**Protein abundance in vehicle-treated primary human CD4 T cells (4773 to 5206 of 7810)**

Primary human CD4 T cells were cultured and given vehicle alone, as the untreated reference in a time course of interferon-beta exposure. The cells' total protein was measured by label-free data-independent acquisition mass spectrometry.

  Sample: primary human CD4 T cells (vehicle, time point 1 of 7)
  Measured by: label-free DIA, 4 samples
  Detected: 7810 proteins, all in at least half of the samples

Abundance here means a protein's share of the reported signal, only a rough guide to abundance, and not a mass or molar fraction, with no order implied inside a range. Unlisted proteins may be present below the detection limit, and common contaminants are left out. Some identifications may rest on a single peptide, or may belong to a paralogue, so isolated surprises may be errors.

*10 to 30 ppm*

| Gene | Accession | Protein name |
| --- | --- | --- |
| AAR2 | Q9Y312 | Protein AAR2 homolog |
| ABCD1 | P33897 | ATP-binding cassette sub-family D member 1 |
| ABHD17A | Q96GS6 | Alpha/beta hydrolase domain-containing protein 17A |
| ACOT8 | O14734 | Acyl-coenzyme A thioesterase 8 |
| ADAT3 | Q96EY9 | Probable inactive tRNA-specific adenosine deaminase-like protein 3 |
| AHR | P35869 | Aryl hydrocarbon receptor |
| AKAP10 | O43572 | A-kinase anchor protein 10, mitochondrial |
| AKT1 | P31749 | RAC-alpha serine/threonine-protein kinase |
| AKT1S1 | Q96B36 | Proline-rich AKT1 substrate 1 |
| ALDH5A1 | P51649 | Succinate-semialdehyde dehydrogenase, mitochondrial |
| ALG13 | Q9NP73 | UDP-N-acetylglucosamine transferase subunit ALG13 |
| ALG9 | Q9H6U8 | Alpha-1,2-mannosyltransferase ALG9 |
| ALKBH4 | Q9NXW9 | Alpha-ketoglutarate-dependent dioxygenase alkB homolog 4 |
| AMZ2 | Q86W34 | Archaemetzincin-2 |
| ANK3 | Q12955 | Ankyrin-3 |
| ANO6 | Q4KMQ2 | Anoctamin-6 |
| AP3S2 | P59780 | AP-3 complex subunit sigma-2 |
| APTX | Q7Z2E3 | Aprataxin |
| ARB2A | Q8WUF8 | Cotranscriptional regulator ARB2A |
| ARID1B | Q8NFD5 | AT-rich interactive domain-containing protein 1B |
| ARMC1 | Q9NVT9 | Armadillo repeat-containing protein 1 |
| ARMC10 | Q8N2F6 | Armadillo repeat-containing protein 10 |
| ASDURF | L0R819 | ASNSD1 upstream open reading frame protein |
| ATF1 | P18846 | Cyclic AMP-dependent transcription factor ATF-1 |
| ATG13 | O75143 | Autophagy-related protein 13 |
| ATP2C1 | P98194 | Calcium-transporting ATPase type 2C member 1 |
| ATP6AP2 | O75787 | Renin receptor |
| ATP7A | Q04656 | Copper-transporting ATPase 1 |
| ATXN1 | P54253 | Ataxin-1 |
| ATXN3 | P54252 | Ataxin-3 |
| ATXN7L3B | Q96GX2 | Ataxin-7-like protein 3B |
| BAD | Q92934 | Bcl2-associated agonist of cell death |
| BAG4 | O95429 | BAG family molecular chaperone regulator 4 |
| BAZ2A | Q9UIF9 | Bromodomain adjacent to zinc finger domain protein 2A |
| BCAS3 | Q9H6U6 | BCAS3 microtubule associated cell migration factor |
| BCL10 | O95999 | B-cell lymphoma/leukemia 10 |
| BCL3 | P20749 | B-cell lymphoma 3 protein |
| BICD2 | Q8TD16 | Protein bicaudal D homolog 2 |
| BIRC3 | Q13489 | Baculoviral IAP repeat-containing protein 3 |
| BNIP2 | Q12982 | BCL2/adenovirus E1B 19 kDa protein-interacting protein 2 |
| BOD1 | Q96IK1 | Biorientation of chromosomes in cell division protein 1 |
| BTN3A2 | P78410 | Butyrophilin subfamily 3 member A2 |
| BUD23 | O43709 | 18S rRNA (guanine-N(7))-methyltransferase |
| C15orf40 | Q8WUR7 | UPF0235 protein C15orf40 |
| C1orf162 | Q8NEQ5 | Transmembrane protein C1orf162 |
| C2orf49 | Q9BVC5 | Ashwin |
| C5orf24 | Q7Z6I8 | UPF0461 protein C5orf24 |
| C9orf40 | Q8IXQ3 | Uncharacterized protein C9orf40 |
| CACTIN | Q8WUQ7 | Splicing factor Cactin |
| CALCOCO2 | Q13137 | Calcium-binding and coiled-coil domain-containing protein 2 |
| CASP4 | P49662 | Caspase-4 |
| CBLL1 | Q75N03 | E3 ubiquitin-protein ligase Hakai |
| CCNA2 | P20248 | Cyclin-A2 |
| CCNDBP1 | O95273 | Cyclin-D1-binding protein 1 |
| CD101 | Q93033 | Immunoglobulin superfamily member 2 |
| CD40LG | P29965 | CD40 ligand |
| CD80 | P33681 | T-lymphocyte activation antigen CD80 |
| CDCA2 | Q69YH5 | Cell division cycle-associated protein 2 |
| CDCA7L | Q96GN5 | Cell division cycle-associated 7-like protein |
| CDK11A | Q9UQ88 | Cyclin-dependent kinase 11A |
| CDYL2 | Q8N8U2 | Chromodomain Y-like protein 2 |
| CENATAC | Q86UT8 | Centrosomal AT-AC splicing factor |
| CENPF | P49454 | Centromere protein F |
| CENPK | Q9BS16 | Centromere protein K |
| CENPV | Q7Z7K6 | Centromere protein V |
| CEP131 | Q9UPN4 | Centrosomal protein of 131 kDa |
| CEP135 | Q66GS9 | Centrosomal protein of 135 kDa |
| CEP41 | Q9BYV8 | Centrosomal protein of 41 kDa |
| CEP85 | Q6P2H3 | Centrosomal protein of 85 kDa |
| CEP97 | Q8IW35 | Centrosomal protein of 97 kDa |
| CETN3 | O15182 | Centrin-3 |
| CHMP1B | Q7LBR1 | Charged multivesicular body protein 1b |
| CISD1 | Q9NZ45 | CDGSH iron-sulfur domain-containing protein 1 |
| CIZ1 | Q9ULV3 | Cip1-interacting zinc finger protein |
| CLSTN1 | O94985 | Calsyntenin-1 |
| CNN3 | Q15417 | Calponin-3 |
| COMMD2 | Q86X83 | COMM domain-containing protein 2 |
| COMMD8 | Q9NX08 | COMM domain-containing protein 8 |
| COQ3 | Q9NZJ6 | Ubiquinone biosynthesis O-methyltransferase, mitochondrial |
| COX19 | Q49B96 | Cytochrome c oxidase assembly protein COX19 |
| CRELD2 | Q6UXH1 | Protein disulfide isomerase CRELD2 |
| CRK | P46108 | Adapter molecule crk |
| CRTC1 | Q6UUV9 | CREB-regulated transcription coactivator 1 |
| CSTF2T | Q9H0L4 | Cleavage stimulation factor subunit 2 tau variant |
| CTH | P32929 | Cystathionine gamma-lyase |
| CTSL | P07711 | Procathepsin L |
| CYHR1 | Q6ZMK1 | Cysteine and histidine-rich protein 1 |
| DCAF11 | Q8TEB1 | DDB1- and CUL4-associated factor 11 |
| DCTD | P32321 | Deoxycytidylate deaminase |
| DENND4A | Q7Z401 | C-myc promoter-binding protein |
| DENND4B | O75064 | DENN domain-containing protein 4B |
| DFFB | O76075 | DNA fragmentation factor subunit beta |
| DHRS4 | Q9BTZ2 | Dehydrogenase/reductase SDR family member 4 |
| DHRS7B | Q6IAN0 | Dehydrogenase/reductase SDR family member 7B |
| DHX35 | Q9H5Z1 | Probable ATP-dependent RNA helicase DHX35 |
| DIAPH2 | O60879 | Protein diaphanous homolog 2 |
| DMAC1 | Q96GE9 | Distal membrane-arm assembly complex protein 1 |
| DNAJA4 | Q8WW22 | DnaJ homolog subfamily A member 4 |
| DNAJB2 | P25686 | DnaJ homolog subfamily B member 2 |
| DNAJB4 | Q9UDY4 | DnaJ homolog subfamily B member 4 |
| DNAJC19 | Q96DA6 | Mitochondrial import inner membrane translocase subunit TIM14 |
| DPH3 | Q96FX2 | Diphthamide biosynthesis protein 3 |
| DUS1L | Q6P1R4 | tRNA-dihydrouridine(16/17) synthase [NAD(P)(+)]-like |
| DYM | Q7RTS9 | Dymeclin |
| DYRK1A | Q13627 | Dual specificity tyrosine-phosphorylation-regulated kinase 1A |
| E2F4 | Q16254 | Transcription factor E2F4 |
| EIF1AD | Q8N9N8 | Probable RNA-binding protein EIF1AD |
| EIF1B | O60739 | Eukaryotic translation initiation factor 1b |
| ELK1 | P19419 | ETS domain-containing protein Elk-1 |
| EMC9 | Q9Y3B6 | ER membrane protein complex subunit 9 |
| EMSY | Q7Z589 | BRCA2-interacting transcriptional repressor EMSY |
| ENTPD1 | P49961 | Ectonucleoside triphosphate diphosphohydrolase 1 |
| EPHX2 | P34913 | Bifunctional epoxide hydrolase 2 |
| ERC1 | Q8IUD2 | ELKS/Rab6-interacting/CAST family member 1 |
| ERI3 | O43414 | ERI1 exoribonuclease 3 |
| ERICH1 | Q86X53 | Glutamate-rich protein 1 |
| ETNK1 | Q9HBU6 | Ethanolamine kinase 1 |
| EXOG | Q9Y2C4 | Nuclease EXOG, mitochondrial |
| FAM241A | Q8N8J7 | Uncharacterized protein FAM241A |
| FASTKD2 | Q9NYY8 | FAST kinase domain-containing protein 2, mitochondrial |
| FASTKD3 | Q14CZ7 | FAST kinase domain-containing protein 3, mitochondrial |
| FCHSD1 | Q86WN1 | F-BAR and double SH3 domains protein 1 |
| FLAD1 | Q8NFF5 | FAD synthase |
| FNDC3A | Q9Y2H6 | Fibronectin type-III domain-containing protein 3A |
| FOXO1 | Q12778 | Forkhead box protein O1 |
| FUCA2 | Q9BTY2 | Plasma alpha-L-fucosidase |
| FUT8 | Q9BYC5 | Alpha-(1,6)-fucosyltransferase |
| FYCO1 | Q9BQS8 | FYVE and coiled-coil domain-containing protein 1 |
| GABPB1 | Q06547 | GA-binding protein subunit beta-1 |
| GALNT2 | Q10471 | Polypeptide N-acetylgalactosaminyltransferase 2 |
| GALNT7 | Q86SF2 | N-acetylgalactosaminyltransferase 7 |
| GEMIN2 | O14893 | Gem-associated protein 2 |
| GGA2 | Q9UJY4 | ADP-ribosylation factor-binding protein GGA2 |
| GGA3 | Q9NZ52 | ADP-ribosylation factor-binding protein GGA3 |
| GINS4 | Q9BRT9 | DNA replication complex GINS protein SLD5 |
| GIPC1 | O14908 | PDZ domain-containing protein GIPC1 |
| GNLY | P22749 | Granulysin |
| GOLM2 | Q6P4E1 | Protein GOLM2 |
| GOPC | Q9HD26 | Golgi-associated PDZ and coiled-coil motif-containing protein |
| GPA33 | Q99795 | Cell surface A33 antigen |
| GPN1 | Q9HCN4 | GPN-loop GTPase 1 |
| GPR89A/GPR89B | B7ZAQ6 | Golgi pH regulator A |
| GPS2 | Q13227 | G protein pathway suppressor 2 |
| GRN | P28799 | Progranulin |
| GTSF1 | Q8WW33 | Gametocyte-specific factor 1 |
| HASPIN | Q8TF76 | Serine/threonine-protein kinase haspin |
| HDAC4 | P56524 | Histone deacetylase 4 |
| HDHD3 | Q9BSH5 | Haloacid dehalogenase-like hydrolase domain-containing protein 3 |
| HEBP1 | Q9NRV9 | Heme-binding protein 1 |
| HERC3 | Q15034 | Probable E3 ubiquitin-protein ligase HERC3 |
| HPDL | Q96IR7 | 4-hydroxyphenylpyruvate dioxygenase-like protein |
| HS2ST1 | Q7LGA3 | Heparan sulfate 2-O-sulfotransferase 1 |
| IER2 | Q9BTL4 | Immediate early response gene 2 protein |
| IFIH1 | Q9BYX4 | Interferon-induced helicase C domain-containing protein 1 |
| IFRD2 | Q12894 | Interferon-related developmental regulator 2 |
| IL12RB1 | P42701 | Interleukin-12 receptor subunit beta-1 |
| IL32 | P24001 | Interleukin-32 |
| INO80 | Q9ULG1 | Chromatin-remodeling ATPase INO80 |
| INTS14 | Q96SY0 | Integrator complex subunit 14 |
| IRF1 | P10914 | Interferon regulatory factor 1 |
| IRF5 | Q13568 | Interferon regulatory factor 5 |
| ISG20L2 | Q9H9L3 | Interferon-stimulated 20 kDa exonuclease-like 2 |
| ISOC2 | Q96AB3 | Isochorismatase domain-containing protein 2 |
| ITCH | Q96J02 | E3 ubiquitin-protein ligase Itchy homolog |
| ITK | Q08881 | Tyrosine-protein kinase ITK/TSK |
| ITM2A | O43736 | Integral membrane protein 2A |
| ITPKB | P27987 | Inositol-trisphosphate 3-kinase B |
| ITPR1 | Q14643 | Inositol 1,4,5-trisphosphate-gated calcium channel ITPR1 |
| JAK2 | O60674 | Tyrosine-protein kinase JAK2 |
| KAT8 | Q9H7Z6 | Histone acetyltransferase KAT8 |
| KATNA1 | O75449 | Katanin p60 ATPase-containing subunit A1 |
| KDM2B | Q8NHM5 | Lysine-specific demethylase 2B |
| KDM4A | O75164 | Lysine-specific demethylase 4A |
| KIF14 | Q15058 | Kinesin-like protein KIF14 |
| KLF2 | Q9Y5W3 | Krueppel-like factor 2 |
| KLHL22 | Q53GT1 | Kelch-like protein 22 |
| KNOP1 | Q1ED39 | Lysine-rich nucleolar protein 1 |
| KSR1 | Q8IVT5 | Kinase suppressor of Ras 1 |
| LAGE3 | Q14657 | EKC/KEOPS complex subunit LAGE3 |
| LDAF1 | Q96B96 | Lipid droplet assembly factor 1 |
| LDB1 | Q86U70 | LIM domain-binding protein 1 |
| LPIN2 | Q92539 | Phosphatidate phosphatase LPIN2 |
| LRRC41 | Q15345 | Leucine-rich repeat-containing protein 41 |
| LRSAM1 | Q6UWE0 | E3 ubiquitin-protein ligase LRSAM1 |
| LY9 | Q9HBG7 | T-lymphocyte surface antigen Ly-9 |
| MANEA | Q5SRI9 | Glycoprotein endo-alpha-1,2-mannosidase |
| MAP1A | P78559 | Microtubule-associated protein 1A |
| MAP3K1 | Q13233 | Mitogen-activated protein kinase kinase kinase 1 |
| MAP3K3 | Q99759 | Mitogen-activated protein kinase kinase kinase 3 |
| MAP3K5 | Q99683 | Mitogen-activated protein kinase kinase kinase 5 |
| MAPK8 | P45983 | Mitogen-activated protein kinase 8 |
| MAPKAP1 | Q9BPZ7 | Target of rapamycin complex 2 subunit MAPKAP1 |
| MARCHF5 | Q9NX47 | E3 ubiquitin-protein ligase MARCHF5 |
| MAST4 | O15021 | Microtubule-associated serine/threonine-protein kinase 4 |
| MBLAC2 | Q68D91 | Acyl-coenzyme A thioesterase MBLAC2 |
| MEAK7 | Q6P9B6 | MTOR-associated protein MEAK7 |
| MED16 | Q9Y2X0 | Mediator of RNA polymerase II transcription subunit 16 |
| METTL14 | Q9HCE5 | N(6)-adenosine-methyltransferase non-catalytic subunit METTL14 |
| METTL17 | Q9H7H0 | Ribosome assembly protein METTL17, mitochondrial |
| MFN1 | Q8IWA4 | Mitofusin-1 |
| MFSD6 | Q6ZSS7 | Major facilitator superfamily domain-containing protein 6 |
| MIB1 | Q86YT6 | E3 ubiquitin-protein ligase MIB1 |
| MLLT1 | Q03111 | Protein ENL |
| MMP25 | Q9NPA2 | Matrix metalloproteinase-25 |
| MNAT1 | P51948 | CDK-activating kinase assembly factor MAT1 |
| MNT | Q99583 | Max-binding protein MNT |
| MON1B | Q7L1V2 | Vacuolar fusion protein MON1 homolog B |
| MPC2 | O95563 | Mitochondrial pyruvate carrier 2 |
| MRM3 | Q9HC36 | rRNA methyltransferase 3, mitochondrial |
| MROH1 | Q8NDA8 | Maestro heat-like repeat-containing protein family member 1 |
| MRPL28 | Q13084 | Large ribosomal subunit protein bL28m |
| MRPL32 | Q9BYC8 | Large ribosomal subunit protein bL32m |
| MRPL55 | Q7Z7F7 | Large ribosomal subunit protein mL55 |
| MRPS33 | Q9Y291 | Small ribosomal subunit protein mS33 |
| MSMO1 | Q15800 | Methylsterol monooxygenase 1 |
| MSTO1 | Q9BUK6 | Protein misato homolog 1 |
| MT1B | P07438 | Metallothionein-1B |
| MTFR1L | Q9H019 | Mitochondrial fission regulator 1-like |
| NAA20 | P61599 | N-alpha-acetyltransferase 20 |
| NADK2 | Q4G0N4 | NAD kinase 2, mitochondrial |
| NAP1L5 | Q96NT1 | Nucleosome assembly protein 1-like 5 |
| NAT1 | P18440 | Arylamine N-acetyltransferase 1 |
| NCOA3 | Q9Y6Q9 | Nuclear receptor coactivator 3 |
| NCOA6 | Q14686 | Nuclear receptor coactivator 6 |
| NCOA7 | Q8NI08 | Nuclear receptor coactivator 7 |
| NDC1 | Q9BTX1 | Nucleoporin NDC1 |
| NEMP1 | O14524 | Nuclear envelope integral membrane protein 1 |
| NEPRO | Q6NW34 | Nucleolus and neural progenitor protein |
| NFYA | P23511 | Nuclear transcription factor Y subunit alpha |
| NKAP | Q8N5F7 | NF-kappa-B-activating protein |
| NKTR | P30414 | NK-tumor recognition protein |
| NOM1 | Q5C9Z4 | Nucleolar MIF4G domain-containing protein 1 |
| NOP53 | Q9NZM5 | Ribosome biogenesis protein NOP53 |
| NPRL3 | Q12980 | GATOR1 complex protein NPRL3 |
| NRBF2 | Q96F24 | Nuclear receptor-binding factor 2 |
| NRDE2 | Q9H7Z3 | Nuclear exosome regulator NRDE2 |
| NSMAF | Q92636 | Protein FAN |
| NUDT18 | Q6ZVK8 | 8-oxo-dGDP phosphatase NUDT18 |
| OTUD7B | Q6GQQ9 | OTU domain-containing protein 7B |
| OXR1 | Q8N573 | Oxidation resistance protein 1 |
| OXSM | Q9NWU1 | 3-oxoacyl-[acyl-carrier-protein] synthase, mitochondrial |
| P3H1 | Q32P28 | Prolyl 3-hydroxylase 1 |
| PARL | Q9H300 | Presenilin-associated rhomboid-like protein, mitochondrial |
| PARVB | Q9HBI1 | Beta-parvin |
| PC | P11498 | Pyruvate carboxylase, mitochondrial |
| PCCA | P05165 | Propionyl-CoA carboxylase alpha chain, mitochondrial |
| PCGF1 | Q9BSM1 | Polycomb group RING finger protein 1 |
| PCNT | O95613 | Pericentrin |
| PDCD2L | Q9BRP1 | Programmed cell death protein 2-like |
| PDRG1 | Q9NUG6 | p53 and DNA damage-regulated protein 1 |
| PEX16 | Q9Y5Y5 | Peroxisomal membrane protein PEX16 |
| PEX3 | P56589 | Peroxisomal biogenesis factor 3 |
| PGM3 | O95394 | Phosphoacetylglucosamine mutase |
| PHYKPL | Q8IUZ5 | 5-phosphohydroxy-L-lysine phospho-lyase |
| PIAS2 | O75928 | E3 SUMO-protein ligase PIAS2 |
| PKN2 | Q16513 | Serine/threonine-protein kinase N2 |
| PLIN2 | Q99541 | Perilipin-2 |
| PLK1 | P53350 | Serine/threonine-protein kinase PLK1 |
| PLSCR3 | Q9NRY6 | Phospholipid scramblase 3 |
| PMM1 | Q92871 | Phosphomannomutase 1 |
| POLG2 | Q9UHN1 | DNA polymerase subunit gamma-2 |
| POLR1H | Q9P1U0 | DNA-directed RNA polymerase I subunit RPA12 |
| PPFIBP2 | Q8ND30 | Liprin-beta-2 |
| PREPL | Q4J6C6 | Prolyl endopeptidase-like |
| PRKX | P51817 | cAMP-dependent protein kinase catalytic subunit PRKX |
| PRORP | O15091 | Mitochondrial ribonuclease P catalytic subunit |
| PSEN1 | P49768 | Presenilin-1 |
| PSMG3 | Q9BT73 | Proteasome assembly chaperone 3 |
| PTGER2 | P43116 | Prostaglandin E2 receptor EP2 subtype |
| PUS7L | Q9H0K6 | Pseudouridylate synthase PUS7L |
| PYCR3 | Q53H96 | Pyrroline-5-carboxylate reductase 3 |
| PYROXD1 | Q8WU10 | Pyridine nucleotide-disulfide oxidoreductase domain-containing protein 1 |
| RAB11A | P62491 | Ras-related protein Rab-11A |
| RAB2B | Q8WUD1 | Ras-related protein Rab-2B |
| RAB39B | Q96DA2 | Ras-related protein Rab-39B |
| RABEP2 | Q9H5N1 | Rab GTPase-binding effector protein 2 |
| RABL3 | Q5HYI8 | Rab-like protein 3 |
| RAD1 | O60671 | Cell cycle checkpoint protein RAD1 |
| RAD17 | O75943 | Cell cycle checkpoint protein RAD17 |
| RAI1 | Q7Z5J4 | Retinoic acid-induced protein 1 |
| RALGAPA1 | Q6GYQ0 | Ral GTPase-activating protein subunit alpha-1 |
| RBKS | Q9H477 | Ribokinase |
| RBM15B | Q8NDT2 | Putative RNA-binding protein 15B |
| RBM6 | P78332 | RNA-binding protein 6 |
| RCC1L | Q96I51 | RCC1-like G exchanging factor-like protein |
| RDH13 | Q8NBN7 | Retinol dehydrogenase 13 |
| RELB | Q01201 | Transcription factor RelB |
| REPIN1 | Q9BWE0 | DNA-binding protein REPIN1 |
| RGCC | Q9H4X1 | Regulator of cell cycle RGCC |
| RGS3 | P49796 | Regulator of G-protein signaling 3 |
| RICTOR | Q6R327 | Rapamycin-insensitive companion of mTOR |
| RILPL2 | Q969X0 | RILP-like protein 2 |
| RMI2 | Q96E14 | RecQ-mediated genome instability protein 2 |
| RNASE6 | Q93091 | Ribonuclease K6 |
| RNF25 | Q96BH1 | E3 ubiquitin-protein ligase RNF25 |
| RNF5 | Q99942 | E3 ubiquitin-protein ligase RNF5 |
| RNF7 | Q9UBF6 | RING-box protein 2 |
| ROMO1 | P60602 | Reactive oxygen species modulator 1 |
| RPAP2 | Q8IXW5 | Putative RNA polymerase II subunit B1 CTD phosphatase RPAP2 |
| RPS6KA2 | Q15349 | Ribosomal protein S6 kinase alpha-2 |
| RPUSD3 | Q6P087 | Mitochondrial mRNA pseudouridine synthase RPUSD3 |
| RRAS2 | P62070 | Ras-related protein R-Ras2 |
| RSRC1 | Q96IZ7 | Serine/Arginine-related protein 53 |
| RTN3 | O95197 | Reticulon-3 |
| RTN4IP1 | Q8WWV3 | NAD(P)H oxidoreductase RTN4IP1, mitochondrial |
| RYBP | Q8N488 | RING1 and YY1-binding protein |
| S100P | P25815 | Protein S100-P |
| S1PR1 | P21453 | Sphingosine 1-phosphate receptor 1 |
| SAP30 | O75446 | Histone deacetylase complex subunit SAP30 |
| SCARB2 | Q14108 | Lysosome membrane protein 2 |
| SCCPDH | Q8NBX0 | Saccharopine dehydrogenase-like oxidoreductase |
| SDHD | O14521 | Succinate dehydrogenase [ubiquinone] cytochrome b small subunit, mitochondrial |
| SENP7 | Q9BQF6 | Sentrin-specific protease 7 |
| SERINC3 | Q13530 | Serine incorporator 3 |
| SGPP1 | Q9BX95 | Sphingosine-1-phosphate phosphatase 1 |
| SH3BP2 | P78314 | SH3 domain-binding protein 2 |
| SHKBP1 | Q8TBC3 | SH3KBP1-binding protein 1 |
| SIGMAR1 | Q99720 | Sigma non-opioid intracellular receptor 1 |
| SIKE1 | Q9BRV8 | Suppressor of IKBKE 1 |
| SIRT1 | Q96EB6 | NAD-dependent protein deacetylase sirtuin-1 |
| SIRT3 | Q9NTG7 | NAD-dependent protein deacetylase sirtuin-3, mitochondrial |
| SIVA1 | O15304 | Apoptosis regulatory protein Siva |
| SKA3 | Q8IX90 | Spindle and kinetochore-associated protein 3 |
| SKAP2 | O75563 | Src kinase-associated phosphoprotein 2 |
| SLC12A2 | P55011 | Solute carrier family 12 member 2 |
| SLC19A1 | P41440 | Reduced folate transporter |
| SLC20A1 | Q8WUM9 | Sodium-dependent phosphate transporter 1 |
| SLC25A16 | P16260 | Solute carrier family 25 member 16 |
| SLC25A46 | Q96AG3 | Mitochondrial outer membrane protein SLC25A46 |
| SLC35E1 | Q96K37 | Solute carrier family 35 member E1 |
| SLC44A1 | Q8WWI5 | Choline transporter-like protein 1 |
| SMARCAL1 | Q9NZC9 | SWI/SNF-related matrix-associated actin-dependent regulator of chromatin subfamily A-like protein 1 |
| SMG1 | Q96Q15 | Serine/threonine-protein kinase SMG1 |
| SMYD3 | Q9H7B4 | Histone-lysine N-methyltransferase SMYD3 |
| SNX15 | Q9NRS6 | Sorting nexin-15 |
| SP1 | P08047 | Transcription factor Sp1 |
| SPRYD4 | Q8WW59 | SPRY domain-containing protein 4 |
| SS18L2 | Q9UHA2 | SS18-like protein 2 |
| STAMBPL1 | Q96FJ0 | AMSH-like protease |
| STIM2 | Q9P246 | Stromal interaction molecule 2 |
| STK16 | O75716 | Serine/threonine-protein kinase 16 |
| STK25 | O00506 | Serine/threonine-protein kinase 25 |
| STKLD1 | Q8NE28 | Serine/threonine kinase-like domain-containing protein STKLD1 |
| STX10 | O60499 | Syntaxin-10 |
| STX17 | P56962 | Syntaxin-17 |
| STYX | Q8WUJ0 | Serine/threonine/tyrosine-interacting protein |
| SWAP70 | Q9UH65 | Switch-associated protein 70 |
| SYNJ2 | O15056 | Synaptojanin-2 |
| SYNJ2BP | P57105 | Synaptojanin-2-binding protein |
| SYTL3 | Q4VX76 | Synaptotagmin-like protein 3 |
| TAF5L | O75529 | TAF5-like RNA polymerase II p300/CBP-associated factor-associated factor 65 kDa subunit 5L |
| TAF6L | Q9Y6J9 | TAF6-like RNA polymerase II p300/CBP-associated factor-associated factor 65 kDa subunit 6L |
| TAPT1 | Q6NXT6 | Transmembrane anterior posterior transformation protein 1 homolog |
| TBC1D4 | O60343 | TBC1 domain family member 4 |
| TBCEL | Q5QJ74 | Tubulin-specific chaperone cofactor E-like protein |
| TBCK | Q8TEA7 | TBC domain-containing protein kinase-like protein |
| TBX21 | Q9UL17 | T-box transcription factor TBX21 |
| TCAF1 | Q9Y4C2 | TRPM8 channel-associated factor 1 |
| TENT2 | Q6PIY7 | Poly(A) RNA polymerase GLD2 |
| TFAP4 | Q01664 | Transcription factor AP-4 |
| TGFBR1 | P36897 | TGF-beta receptor type-1 |
| THTPA | Q9BU02 | Thiamine-triphosphatase |
| TIMELESS | Q9UNS1 | Protein timeless homolog |
| TIMM29 | Q9BSF4 | Mitochondrial import inner membrane translocase subunit Tim29 |
| TK2 | O00142 | Thymidine kinase 2, mitochondrial |
| TMC8 | Q8IU68 | Transmembrane channel-like protein 8 |
| TMEM11 | P17152 | Transmembrane protein 11, mitochondrial |
| TMEM120A | Q9BXJ8 | Transmembrane protein 120A |
| TMEM205 | Q6UW68 | Transmembrane protein 205 |
| TMEM223 | A0PJW6 | Transmembrane protein 223 |
| TMEM237 | Q96Q45 | Transmembrane protein 237 |
| TMEM243 | Q9BU79 | Transmembrane protein 243 |
| TNFRSF8 | P28908 | Tumor necrosis factor receptor superfamily member 8 |
| TOMM7 | Q9P0U1 | Mitochondrial import receptor subunit TOM7 homolog |
| TOP1MT | Q969P6 | DNA topoisomerase I, mitochondrial |
| TRAPPC10 | P48553 | Trafficking protein particle complex subunit 10 |
| TRAPPC2/TRAPPC2B | P0DI81 | Trafficking protein particle complex subunit 2 |
| TRAPPC5 | Q8IUR0 | Trafficking protein particle complex subunit 5 |
| TRAPPC6A | O75865 | Trafficking protein particle complex subunit 6A |
| TRAV29DV5 | P04437 | T cell receptor alpha variable 29/delta variable 5 |
| TRIM27 | P14373 | Zinc finger protein RFP |
| TRIM41 | Q8WV44 | E3 ubiquitin-protein ligase TRIM41 |
| TRMT11 | Q7Z4G4 | tRNA (guanine(10)-N(2))-methyltransferase TRMT11 |
| TSEN34 | Q9BSV6 | tRNA-splicing endonuclease subunit Sen34 |
| TSEN54 | Q7Z6J9 | tRNA-splicing endonuclease subunit Sen54 |
| TTC19 | Q6DKK2 | Tetratricopeptide repeat protein 19, mitochondrial |
| TTC27 | Q6P3X3 | Tetratricopeptide repeat protein 27 |
| TTC38 | Q5R3I4 | Tetratricopeptide repeat protein 38 |
| TTC9 | Q92623 | Tetratricopeptide repeat protein 9A |
| TUBAL3 | A6NHL2 | Tubulin alpha chain-like 3 |
| TYW5 | A2RUC4 | tRNA wybutosine-synthesizing protein 5 |
| UBAC1 | Q9BSL1 | Ubiquitin-associated domain-containing protein 1 |
| UBIAD1 | Q9Y5Z9 | UbiA prenyltransferase domain-containing protein 1 |
| UBR2 | Q8IWV8 | E3 ubiquitin-protein ligase UBR2 |
| UBR3 | Q6ZT12 | E3 ubiquitin-protein ligase UBR3 |
| UBXN6 | Q9BZV1 | UBX domain-containing protein 6 |
| UIMC1 | Q96RL1 | BRCA1-A complex subunit RAP80 |
| USE1 | Q9NZ43 | Vesicle transport protein USE1 |
| USP34 | Q70CQ2 | Ubiquitin carboxyl-terminal hydrolase 34 |
| UTP25 | Q68CQ4 | U3 small nucleolar RNA-associated protein 25 homolog |
| VHL | P40337 | von Hippel-Lindau disease tumor suppressor |
| VPS41 | P49754 | Vacuolar protein sorting-associated protein 41 homolog |
| VTI1A | Q96AJ9 | Vesicle transport through interaction with t-SNAREs homolog 1A |
| WARS2 | Q9UGM6 | Tryptophan--tRNA ligase, mitochondrial |
| WDR47 | O94967 | WD repeat-containing protein 47 |
| XIAP | P98170 | E3 ubiquitin-protein ligase XIAP |
| XPA | P23025 | DNA repair protein complementing XP-A cells |
| YPEL5 | P62699 | Protein yippee-like 5 |
| ZBP1 | Q9H171 | Z-DNA-binding protein 1 |
| ZC3H8 | Q8N5P1 | Zinc finger CCCH domain-containing protein 8 |
| ZDHHC13 | Q8IUH4 | Palmitoyltransferase ZDHHC13 |
| ZFYVE1 | Q9HBF4 | Zinc finger FYVE domain-containing protein 1 |
| ZHX2 | Q9Y6X8 | Zinc fingers and homeoboxes protein 2 |
| ZMYND8 | Q9ULU4 | MYND-type zinc finger-containing chromatin reader ZMYND8 |
| ZNF24 | P17028 | Zinc finger protein 24 |
| ZNF346 | Q9UL40 | Zinc finger protein 346 |
| ZNF512B | Q96KM6 | Zinc finger protein 512B |
| ZNF888 | P0CJ79 | Zinc finger protein 888 |
| ZSWIM8 | A7E2V4 | Zinc finger SWIM domain-containing protein 8 |

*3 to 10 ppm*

| Gene | Protein id | Name |
| --- | --- | --- |
| AOAH | P28039 | Acyloxyacyl hydrolase |
| ARSB | P15848 | Arylsulfatase B |
| ATRIP | Q8WXE1 | ATR-interacting protein |
| COG7 | P83436 | Conserved oligomeric Golgi complex subunit 7 |
| DGCR8 | Q8WYQ5 | Microprocessor complex subunit DGCR8 |
| DIAPH3 | Q9NSV4 | Protein diaphanous homolog 3 |
| ERGIC2 | Q96RQ1 | Endoplasmic reticulum-Golgi intermediate compartment protein 2 |
| KANSL2 | Q9H9L4 | KAT8 regulatory NSL complex subunit 2 |
| MANBA | O00462 | Beta-mannosidase |
| MT-CO1 | P00395 | Cytochrome c oxidase subunit 1 |
| PRKCI | P41743 | Protein kinase C iota type |
| SMG6 | Q86US8 | Telomerase-binding protein EST1A |
| SNX4 | O95219 | Sorting nexin-4 |
| TBRG1 | Q3YBR2 | Transforming growth factor beta regulator 1 |
| ZKSCAN1 | P17029 | Zinc finger protein with KRAB and SCAN domains 1 |